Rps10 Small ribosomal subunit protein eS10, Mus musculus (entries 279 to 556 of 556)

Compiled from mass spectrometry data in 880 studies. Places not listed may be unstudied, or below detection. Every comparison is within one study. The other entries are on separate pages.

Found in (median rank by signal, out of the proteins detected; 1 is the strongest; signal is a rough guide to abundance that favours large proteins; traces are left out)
* preosteoclasts [no. 1000 of 5600 (1 study)]
* peritoneal mast cells [no. 920 of 4700 (1 study)]
* suprachiasmatic nucleus [no. 520 of 1500 (1 study)]
* hippocampus [no. 870 of 4200 (42 studies, middle half 650 to 1200)]
* intestinal crypts [no. 840 of 3800 (2 studies, 800 to 880)]
* bone marrow neutrophils [no. 840 of 3700 (4 studies, 580 to 1500)]
* cerebral cortex [no. 910 of 4400 (14 studies, middle half 590 to 1100)]
* tibialis anterior muscle [no. 610 of 2000 (3 studies, 290 to 900)]
* abscess interface (Mus musculus with Staphylococcus aureus) [no. 690 of 2200 (1 study)]
* subcutaneous adipose tissue [no. 1200 of 6200 (2 studies, 470 to 1900)]
* nucleus accumbens [no. 870 of 3400 (2 studies, 660 to 1100)]
* brain interstitial fluid [no. 340 of 510 (1 study)]
* cortical cultures (Mus musculus with Human alphaherpesvirus 1) [no. 950 of 4100 (1 study)]
* hypothalamus [no. 1100 of 5000 (8 studies, middle half 940 to 1300)]
* intestinal smooth muscle [no. 470 of 960 (1 study)]
* 1-cell embryo [no. 680 of 2000 (2 studies, 470 to 900)]
* kidney (Mus musculus with Mouse kidney parvovirus) [no. 700 of 2100 (1 study)]
* frontal cortex [no. 820 of 2800 (2 studies, 800 to 830)]
* thoracic aorta [no. 1400 of 7900 (1 study)]
* 8-cell embryo [no. 680 of 1900 (4 studies, 530 to 800)]
* sperm [no. 1000 of 4200 (3 studies, 810 to 1400)]
* cortical astrocytes [no. 980 of 3900 (2 studies, 430 to 1500)]
* ileum [no. 630 of 1600 (3 studies, 570 to 1100)]
* splenic red pulp macrophages [no. 1300 of 6400 (1 study)]
* glomerular endothelial cells [no. 1000 of 4000 (1 study)]
* skeletal muscle endothelial cells [no. 450 of 810 (1 study)]
* peripheral nerve [no. 870 of 2900 (1 study)]
* mixed forebrain culture [no. 930 of 3300 (1 study)]
* NSC-34 cells [no. 1300 of 6300 (1 study)]
* heart endothelial cells [no. 470 of 820 (1 study)]
* late 2-cell embryo [no. 1200 of 5200 (2 studies, 990 to 1400)]
* spleen T cells [no. 970 of 3300 (1 study)]
* rod photoreceptors [no. 550 of 1100 (1 study)]
* lung fibroblasts [no. 1400 of 7100 (1 study)]
* triceps brachii muscle [no. 760 of 2000 (1 study)]
* lung tumor-derived cells [no. 720 of 1800 (1 study)]
* lacrimal gland [no. 660 of 1500 (1 study)]
* cone photoreceptors [no. 580 of 1100 (1 study)]
* striatum [no. 1200 of 4700 (9 studies, middle half 930 to 1400)]
* visceral adipose tissue [no. 1400 of 6300 (2 studies, 410 to 2400)]
* motor cortex [no. 800 of 2100 (1 study)]
* spinal cord [no. 1000 of 3300 (5 studies, 400 to 1700)]
* 4-cell embryo [no. 800 of 2000 (3 studies, 670 to 1300)]
* cortex [no. 1100 of 3400 (4 studies, 630 to 2300)]
* TtT/GF cells [no. 810 of 2000 (1 study)]
* sciatic nerve [no. 1400 of 5500 (6 studies, 650 to 1600)]
* intestinal villus [no. 600 of 1000 (1 study)]
* ventral tegmental area [no. 1100 of 3200 (1 study)]
* quadriceps muscle [no. 1100 of 3100 (3 studies, 590 to 1400)]
* full-grown oocytes [no. 1100 of 3200 (2 studies, 750 to 1400)]
* mesangial cells [no. 1100 of 3500 (1 study)]
* flexor digitorum brevis muscle [no. 790 of 1700 (1 study)]
* alveolar type 2 cells [no. 1200 of 3700 (1 study)]
* liver endothelial cells [no. 1300 of 4100 (1 study)]
* kidney cortex [no. 820 of 1700 (2 studies, 790 to 860)]
* 2-cell embryo [no. 860 of 1800 (2 studies, 830 to 880)]
* trachea [no. 730 of 1300 (1 study)]
* podocytes [no. 1500 of 5500 (2 studies, 1100 to 1900)]
* forebrain [no. 1800 of 7600 (1 study)]
* hepatocellular carcinoma tumor [no. 710 of 1100 (1 study)]
* liver sinusoidal endothelial cells [no. 1800 of 6500 (1 study)]
* cochlea [no. 780 of 1300 (1 study)]
* dorsal root ganglion macrophages [no. 940 of 1900 (1 study)]
* aortic arch [no. 980 of 1900 (2 studies, 910 to 1000)]
* renal proximal tubule cells [no. 1100 of 2000 (1 study)]
* lung neutrophils [no. 1500 of 4000 (2 studies, 1400 to 1600)]
* rectus femoris muscle [no. 1200 of 2700 (1 study)]
* synovial fluid [no. 1100 of 2000 (1 study)]
* 3T3-L1 adipocytes [no. 1400 of 3000 (1 study)]
* cerebrospinal fluid [no. 1300 of 2500 (2 studies, 1100 to 1500)]
* olfactory bulb [no. 1600 of 3200 (2 studies, 1300 to 1900)]
* bronchoalveolar lavage fluid [no. 1200 of 1900 (2 studies, 640 to 1800)]
* kidney tubules [no. 2500 of 6100 (2 studies, 1800 to 3100)]
* B16 cells [no. 3000 of 5600 (1 study)]
* LLC cells [no. 3100 of 5500 (1 study)]

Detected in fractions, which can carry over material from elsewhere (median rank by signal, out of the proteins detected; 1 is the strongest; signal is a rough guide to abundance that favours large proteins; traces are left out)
* cortical neurons, membranes [no. 15 of 1900 (1 study)]
* neocortex, 80S ribosomes [no. 24 of 2200 (1 study)]
* neocortex, polysomes [no. 27 of 2000 (1 study)]
* J774 macrophages, light membranes [no. 41 of 3100 (1 study)]
* MC3T3-E1 cells, matrix vesicles [no. 43 of 1600 (1 study)]
* liver, nuclear extract [no. 120 of 6500 (1 study)]
* kidney, nuclear extract [no. 140 of 7200 (1 study)]
* T-cell blasts, T-cell immunological synaptosomes [no. 96 of 3300 (1 study)]
* bone marrow, cytoplasm [no. 140 of 7300 (1 study)]
* Neuro-2a cells, soluble fraction [no. 60 of 1300 (1 study)]
* embryonic stem cells, mitotic chromosomes [no. 99 of 3100 (1 study)]
* testis, 80S ribosomes [no. 73 of 1400 (1 study)]
* C2C12 cells, cytoplasm [no. 160 of 6900 (1 study)]
* cerebral cortex, cytosol [no. 190 of 8200 (1 study)]
* B16-F10 cells, protein aggregates [no. 78 of 1400 (1 study)]
* forebrain, ribosome-enriched fraction [no. 43 of 400 (1 study)]
* embryonic tissues, ribosomes [no. 54 of 570 (1 study)]
* GT1-7 cells, mitochondria [no. 140 of 3400 (1 study)]
* stem cells, chromatin [no. 150 of 4300 (1 study)]
* GT1-7 cells, light organelle pellet [no. 150 of 3500 (1 study)]
* embryonic stem cells, acid-extracted histones [no. 86 of 1200 (1 study)]
* pancreas, peptide fraction (molecular weight cut-off filtrate) [no. 58 of 510 (1 study)]
* mesothelial cells, cytosol [no. 170 of 4200 (1 study)]
* hippocampus, cytosol [no. 250 of 7800 (1 study)]
* MIN6 cells, culture medium [no. 96 of 1100 (1 study)]
* lung, nuclear extract [no. 250 of 7400 (1 study)]
* macrophages, ribosomes [no. 120 of 1400 (1 study)]
* frontal cortex, synaptosomes [no. 170 of 3000 (1 study)]
* pluripotent stem cells, chromatin [no. 240 of 5600 (1 study)]
* inferior colliculus, synaptosome-enriched P2 fraction [no. 250 of 4700 (1 study)]
* embryonic stem cells, cytosol [no. 220 of 3300 (1 study)]
* embryonic stem cells, ribosome pellet [no. 100 of 730 (1 study)]
* small intestinal epithelial cells, cytosol [no. 280 of 4900 (1 study)]
* brown adipocytes, mitochondria [no. 230 of 3200 (1 study)]
* mesothelial cells, membranes [no. 320 of 6000 (1 study)]
* hepatic stellate cells, cytosol [no. 240 of 3100 (1 study)]
* cancer-associated fibroblasts, culture medium [no. 270 of 3400 (1 study)]
* pancreas, soluble fraction [no. 320 of 4000 (1 study)]
* brain, nucleus [no. 280 of 3100 (1 study)]
* C2C12 myotubes, culture medium [no. 180 of 1200 (1 study)]
* iKras PDAC cells, RNA-bound proteins (OOPS interface) [no. 240 of 2200 (1 study)]
* C2C12 cells, nucleus [no. 390 of 5800 (1 study)]
* small intestinal epithelial cells, membranes [no. 420 of 6400 (1 study)]
* bone marrow-derived dendritic cells, phagosomes [no. 250 of 2300 (1 study)]
* hippocampus, synaptosomes [no. 410 of 5600 (2 studies, 300 to 520)]
* embryonic stem cells, ribosome-associated proteins [no. 150 of 730 (1 study)]
* liver, cytoplasm [no. 460 of 6600 (1 study)]
* embryonic stem cells, nucleus [no. 380 of 4200 (3 studies, 94 to 760)]
* iKras PDAC cells, OOPS organic phase [no. 300 of 2600 (1 study)]
* cerebral cortex, synaptosomes [no. 540 of 8100 (1 study)]
* brain, RNA-bound proteins (XRNAX) [no. 170 of 670 (1 study)]
* liver, membranes [no. 380 of 3500 (1 study)]
* dental epithelium, nucleus [no. 290 of 2000 (1 study)]
* embryonic stem cells, chromatin [no. 420 of 4200 (3 studies, 240 to 810)]
* liver, post-nuclear supernatant [no. 410 of 3800 (1 study)]
* pancreatic cancer cell lines, culture medium [no. 180 of 650 (1 study)]
* embryonic fibroblasts, chromatin gradient fraction 2 [no. 300 of 1900 (1 study)]
* brain, pericentric heterochromatin [no. 380 of 2800 (1 study)]
* MIN6 cells, extracellular vesicles [no. 240 of 1100 (1 study)]
* adipocytes, extracellular vesicles [no. 310 of 1800 (1 study)]
* pancreas, extracellular matrix-enriched fraction [no. 260 of 1200 (1 study)]
* Neuro-2a cells, insoluble fraction [no. 210 of 800 (1 study)]
* liver, mitochondria [no. 350 of 2200 (3 studies, 150 to 550)]
* retina photoreceptor segments, photoreceptor segments [no. 430 of 3000 (1 study)]
* embryonic fibroblasts, chromatin gradient fraction 3 [no. 250 of 990 (1 study)]
* embryonic fibroblasts, membranes [no. 490 of 3700 (1 study)]
* liver, nucleus [no. 420 of 2800 (1 study)]
* spinal cord, insoluble fraction [no. 500 of 3800 (1 study)]
* lung, soluble fraction [no. 360 of 1900 (1 study)]
* heart, mitochondria [no. 350 of 1700 (1 study)]
* liver, pericentric heterochromatin [no. 390 of 2100 (1 study)]
* heart, decellularized extracellular matrix [no. 430 of 2600 (1 study)]
* MH-S cells, extracellular vesicles [no. 560 of 4300 (1 study)]
* lung, insoluble fraction [no. 380 of 2000 (1 study)]
* Engelbreth-Holm-Swarm sarcoma, extracellular matrix [no. 360 of 1600 (1 study)]
* skeletal muscle, insoluble fraction [no. 390 of 1800 (1 study)]
* hepatic stellate cells, membranes [no. 610 of 3900 (1 study)]
* bone marrow, membranes [no. 910 of 8500 (1 study)]
* T-cell blasts, exosomes [no. 560 of 3100 (1 study)]
* embryonic fibroblasts, cytoplasm [no. 450 of 2000 (1 study)]
* primary myoblasts, cytoplasm [no. 630 of 3800 (1 study)]
* brown adipose tissue, mitochondria [no. 680 of 4300 (1 study)]
* retina, membranes [no. 680 of 4200 (1 study)]
* B16-F10 cells, extracellular vesicles [no. 390 of 1300 (1 study)]
* liver, extracellular vesicles [no. 400 of 1400 (1 study)]
* splenic dendritic cells, intracellular compartment [no. 410 of 1500 (1 study)]
* embryonic stem cells, nuclear extract [no. 620 of 3200 (2 studies, 430 to 810)]
* cytotoxic T cells, extracellular vesicles [no. 430 of 1500 (1 study)]
* embryonic fibroblasts, chromatin gradient fraction 4 [no. 490 of 1900 (1 study)]
* tail tendon, soluble fraction [no. 570 of 2600 (1 study)]
* RAW264.7 cells, phagosomes [no. 600 of 2800 (1 study)]
* heart, membranes [no. 720 of 3800 (2 studies, 380 to 1100)]
* intestinal organoids, mitochondria [no. 610 of 2700 (1 study)]
* E0771 LM2 cells, plasma membrane [no. 680 of 3300 (1 study)]
* hippocampus, P2 membrane fraction [no. 640 of 2900 (1 study)]
* bone marrow neutrophils, neutrophil extracellular traps [no. 820 of 4600 (1 study)]
* heart left ventricle, soluble fraction [no. 760 of 3800 (1 study)]
* primary hepatocytes, insoluble fraction [no. 580 of 2200 (1 study)]
* retina outer nuclear layer, outer nuclear layer [no. 800 of 3200 (1 study)]
* cortical cultures, culture medium (Mus musculus with Human alphaherpesvirus 1) [no. 760 of 2600 (1 study)]
* skeletal muscle, soluble fraction [no. 860 of 3100 (1 study)]
* bone marrow neutrophils, neutrophil extracellular traps (Mus musculus with SFTS virus) [no. 1000 of 4200 (1 study)]
* dermal microvascular endothelial cells, extracellular vesicles [no. 900 of 3300 (1 study)]
* astrocytes, culture medium [no. 970 of 3400 (1 study)]
* gastrocnemius muscle, soluble fraction [no. 1100 of 4300 (1 study)]
* gonadal white adipocytes, culture medium [no. 1700 of 6900 (1 study)]
* striatum, synaptosomes [no. 1800 of 7800 (1 study)]
* cortical neuron soma, soma [no. 1700 of 5800 (1 study)]

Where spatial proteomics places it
* 40s ribosomal subunit [E14TG2a cells]
* 40S ribosome [E14TG2a cells]

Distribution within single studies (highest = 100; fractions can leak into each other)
* blastocyst 100, morula 96, germinal vesicle oocytes 45, metaphase II oocytes 43, down to 2-cell embryo 19
* liver 100, kidney 60, brain 32
* thymus 100, spleen 66, lung 30, kidney 3
* blastocyst 100, morula 47, 8-cell embryo 29, MII oocytes 23, down to late 2-cell embryo 15
* liver 100, kidney 56, brain 37
* spleen 100, bone marrow 100, stomach 82, large intestine 72, down to skeletal muscle 24
* paw skin 100, dorsal root ganglion 80, dorsal spinal cord 31, sciatic nerve 27
* fractions of neural stem cells: cytosol 100, whole 54, nucleus 31
* fractions of 4T1 cells: 2800 g pellet 100, large extracellular vesicles 42, small extracellular vesicles 40, blebbisomes 13, down to motile vesicles 2

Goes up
* mouse oocytes and preimplantation embryos; 8-cell embryo vs 4-cell embryo: 1.9-fold (n=3)
* aorta segments of adult male Apoe-/- mice; angiotensin II infusion vs saline: 2.1-fold (n=48)
* aorta segments of adult male Ldlr-/- mice; angiotensin II infusion vs saline: 1.7-fold (n=48)
* primary B cells from mouse lymph nodes, activated in culture; LPS + IL-4 stimulation vs naive: 1.6-fold (n=3)
* primary B cells from mouse lymph nodes; activated vs naive: 2.7-fold (n=3)
* CD19+ B cells sorted from lymph nodes of adult C57BL/6 mice; LPS and IL-4 (24 h) vs naive: 2.7-fold (n=3)
* B cells purified from lymph nodes of adult C57BL/6 mice; anti-CD40 (40 h) vs naive: 1.8-fold (n=3)
* B cells purified from lymph nodes of adult C57BL/6 mice; anti-CD40 + IL-4 (40 h) vs naive: 1.9-fold (n=3)
* B cells purified from lymph nodes of adult C57BL/6 mice; anti-IgM (40 h) vs naive: 2.5-fold (n=3)
* B cells purified from lymph nodes of adult C57BL/6 mice; anti-IgM + anti-CD40 (40 h) vs naive: 2.6-fold (n=3); this study has 2 more such comparisons
* blastocysts from C57BL/6J female x PWK/PhJ male mice, cultured in vitro from 8-cell embryos vs full-grown oocytes of C57BL/6J female mice; blastocyst vs full-grown oocyte: 3.1-fold (n=2)
* CD8+ T cells from wild-type mice; CD3/CD28 stimulation for 48 h vs not stimulated, Foxk1 knockout: 1.7-fold (n=4)
* EpCAM+ colonic epithelial cells sorted from distal colon of C57BL/6 mice; wild-type C. rodentium-attached cells (6 dpi) vs uninfected: 1.4-fold (n=3)
* EpCAM+ colonic epithelial cells sorted from distal colon of C57BL/6 mice; C. rodentium-attached vs non-attached cells, wild-type infection at 6 dpi: 1.5-fold (n=3)
* EpCAM+ colonic epithelial cells sorted from distal colon of C57BL/6 mice; C. rodentium-attached vs non-attached cells, CRM12 infection at 6 dpi: 1.3-fold (n=3)
* corpus callosum of mice; lysolecithin lesion at 7 dpi vs no injection: 1.7-fold (n=4)
* heart of young mice; cardiac-specific Cox10 knockout vs wild type: 1.3-fold (n=5)
* mitochondria isolated from liver of adult C3H/HeJ mice; DEN-induced tumor vs saline-treated liver: 1.6-fold (n=8)
* mitochondria isolated from liver of adult C3H/HeJ mice; DEN-induced tumor vs nontumor tissue of DEN-treated mice: 2-fold (n=9)
* liver of male C57BL/6 mice; NPLC0393 vs no NPLC0393, both with CCl4: 1.5-fold (n=3)
* liver of LAP-tTA/tetO-MYC mice; MYC-driven hepatocellular carcinoma (MYC on) vs normal liver (MYC off): 3-fold (n=9)
* cultured primary mouse mast cells; IL-4 vs untreated: 1.6-fold (n=4)
* cultured primary mouse mast cells; IgE and IL-4 vs untreated: 1.5-fold (n=4)
* cultured primary mouse mast cells; IgE and IL-33 vs untreated: 1.8-fold (n=4)
* cultured primary mouse mast cells; IL-4 and IL-33 vs untreated: 2-fold (n=4)
* cultured primary mouse mast cells; IgE, IL-4 and IL-33 vs untreated: 2-fold (n=4)
* oocyte-like cells (mini-oocytes) induced in culture from mouse embryonic stem cells vs fully grown oocytes collected from ovaries of mice; 4F mini-oocytes (day 21) vs in vivo fully grown oocytes: 1.9-fold (n=3)
* mouse oocytes and pre-implantation embryos, zona pellucida removed; morula vs 8-cell embryo: 4.3-fold (n=2)
* mouse oocytes and preimplantation embryos; morula vs 8-cell embryo: 1.6-fold (n=3)
* naive CD4+ T cells purified from spleens of mice; 24 h activation with anti-CD3/CD28 vs resting, young mice: 2.1-fold (n=3)
* mouse NIH/3T3 fibroblasts; cycloheximide vs control: 1.7-fold (n=4)
* primary hepatocytes isolated from liver of adult male C57BL/6NTac mice and 2D-cultured vs liver of adult male C57BL/6NTac mice; 24 h 2D culture of primary hepatocytes vs whole liver: 2.8-fold (n=8)
* serum-free conditioned medium of mouse RAW264.7 macrophage cells; DMXAA (4 h) vs DMSO: 1.7-fold (n=3)
* right ventricle of mice; Pkp2 conditional knockout vs control: 1.4-fold (n=5)
* flow-sorted splenic CD4+ T cells from Plasmodium chabaudi-infected mice at day 6 of infection; activated (CD11a-positive) vs control (CD11a-negative) CD4+ T cells, in P2rx7 knockout mice: 2.7-fold (n=3)
* tears of adult female mice; corneal abrasion (18 h) vs basal, in Pax6+/+ mice: 1.6-fold (n=5)

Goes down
* primary B cells from mouse lymph nodes, activated in culture; rapamycin vs no rapamycin, both with anti-IgM + anti-CD40 + IL-4: 1.7-fold (n=3)
* blood serum of adult male C57BL/6JCrl mice; adenine-induced chronic kidney disease vs control diet, both vehicle-treated: 2.1-fold (n=5)
* conditioned medium (secretome) of cultured wild-type mouse bone marrow-derived macrophages; M1 polarisation vs M0, wild-type macrophages: 2.3-fold (n=4)
* brain of C57BL/6J mice; 4 weeks vs 1 week of age: 1.8-fold (n=9)
* cultured mouse cells with mutant ZNG1 vs cultured mouse cells with wild-type ZNG1; ZNG1 mutant vs wild type, both with Beng50: 2.1-fold (n=4)
* mouse embryonic fibroblasts and early iPSC colonies during reprogramming with Yamanaka factors; CYLD-deficient vs wild-type, day 3 of reprogramming: 1.5-fold (n=3)
* mouse embryonic fibroblasts and early iPSC colonies during reprogramming with Yamanaka factors; CYLD-deficient vs wild-type, day 4 of reprogramming: 1.6-fold (n=3)
* ribosome-associated proteins enriched by RAPIDASH from mouse E14 embryonic stem cells vs ribosome-containing sucrose cushion pellet from mouse E14 embryonic stem cells; RAPIDASH eluate vs sucrose cushion pellet: 1.6-fold (n=3)
* whole lenses of postnatal day 30 C57BL/6J mice vs whole lenses of postnatal day 1 C57BL/6J mice; postnatal day 30 vs postnatal day 1, wild type: 1.6-fold (n=3)
* matrix vesicles isolated from extracellular matrix of MC3T3-E1 mouse osteoblast cultures; day 21 vs day 7 of osteogenic differentiation: 2.1-fold (n=3)
* mixed forebrain cultures from mouse; bafilomycin A1 added to SBI-0206569 and SAR405 vs SBI-0206569 and SAR405 alone: 1.6-fold (n=5)
* oocytes isolated from mouse ovaries; postnatal day 5 vs day 2: 1.8-fold (n=6)
* oocytes isolated from mouse ovaries; postnatal day 15 vs day 10: 2.5-fold (n=6)
* sciatic nerve of C57BL/6J mice; 14-week-old vs 4-week-old females: 1.5-fold (n=3)
* myofibrillar fraction of gastrocnemius muscle of male CD2F1 mice; C26 cancer cachexia vs saline-injected control: 1.5-fold (n=6)
* sorted male germ cells from mouse testis; zygotene vs leptotene spermatocytes: 1.9-fold (n=3)

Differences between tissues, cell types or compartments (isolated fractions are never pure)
* extracellular vesicles from mouse 4T1 breast cancer cells; MoVes vs small EVs: 22-fold lower (n=3)
* extracellular vesicles from mouse 4T1 breast cancer cells; MoVes vs large EVs: 30-fold lower (n=3)
* Mus musculus; brain capillary fraction vs whole brain lysate: 1.8-fold higher (n=4)
* Salmonella-infected cecal mucosa of adult C57BL/6 mice, laser-capture microdissected, day 3 after infection; FnBPA5-positive vs FnBPA5-negative regions: 2.1-fold lower (n=4)
* Mus musculus; dorsal spinal cord vs dorsal root ganglia: 2.5-fold lower (n=6)
* laser-capture microdissected regions of mouse small intestine; crypt region (Paneth cell-enriched) vs smooth muscle: 1.9-fold higher (n=3)
* Mus musculus; villi vs crypts, both pair-fed: 1.7-fold lower (n=7)
* Mus musculus; kidney vs brain: 1.8-fold higher (n=2)
* Mus musculus; kidney vs brain: 1.5-fold higher (n=2)
* Mus musculus nuclear extract; kidney vs liver, ZT7: 2-fold lower (n=3)
* Mus musculus nuclear extract; kidney vs liver, ZT10: 2.3-fold lower (n=3)
* Mus musculus; liver vs brain: 3.1-fold higher (n=2)
* Mus musculus; liver vs brain: 2.7-fold higher (n=2)
* Mus musculus; lung vs kidney: 8.5-fold higher (n=3)
* Mus musculus nuclear extract; lung vs liver, ZT7: 3.6-fold lower (n=3)
* Mus musculus nuclear extract; lung vs liver, ZT10: 2.8-fold lower (n=3)
* mouse neural stem cells; nucleus vs whole cell input: 1.8-fold lower (n=4)
* mouse neural stem cells; nucleus vs cytosol: 3.3-fold lower (n=4)
* Mus musculus; preCFU-E vs preMegE, both wild type: 1.6-fold higher (n=3)
* Mus musculus; outer nuclear layer vs photoreceptor segments, in control mice: 2.5-fold lower (n=6)
* Mus musculus; epithelial cell-enriched fraction vs whole jejunum tissue: 1.9-fold lower (n=9)
* Mus musculus T-cell blasts; TIS vs parental cell lysate: 1.9-fold higher (n=3)
* Mus musculus T-cell blasts; exosomes vs parental cell lysate: 3.4-fold lower (n=3)
* Mus musculus T-cell blasts; TIS vs parental cell lysate: 4.5-fold lower (n=3)

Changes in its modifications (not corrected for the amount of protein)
* K138 ubiquitination (K-GG remnant) (P63325): epididymal white adipose tissue of male C57BL/6J mice; high-fat diet-induced obesity vs lean chow diet: 13-fold higher (n=3)
* S146 phosphorylation (P63325): mouse 3T3-L1 adipocytes differentiated in culture; chronic insulin vs untreated, both insulin-stimulated: 1.7-fold higher (n=4)
* S146 phosphorylation (P63325): ULK1/ULK2 double knockout mouse embryonic fibroblasts; HBSS starvation (1 h) vs fed DMEM, in ULK1-re-expressing cells: 1.9-fold lower (n=5)
* T126 phosphorylation (P63325): hippocampus of adult male C57BL/6N mice; pilocarpine-induced status epilepticus vs mock treatment, both 4 h after, diazepam given to both: 1.4-fold lower (n=4)
* Y12 phosphorylation (P63325): mouse 3T3-L1 adipocytes differentiated in culture; chronic insulin vs untreated, both insulin-stimulated: 2.4-fold higher (n=4)
* Y12 phosphorylation (P63325): mouse NMuMG mammary epithelial cells stably expressing the indicated construct; Fgfr2 lacking exon 18 overexpression vs GFP: 3-fold higher (n=4)
* Y82 phosphorylation (P63325): mouse NMuMG mammary epithelial cells stably expressing the indicated construct; full-length Fgfr2 overexpression vs GFP: quantified only in Fgfr2-FL (n=4)
* Y82 phosphorylation (P63325): mouse NMuMG mammary epithelial cells stably expressing the indicated construct; Fgfr2 lacking exon 18 overexpression vs GFP: quantified only in Fgfr2-dE18 (n=4)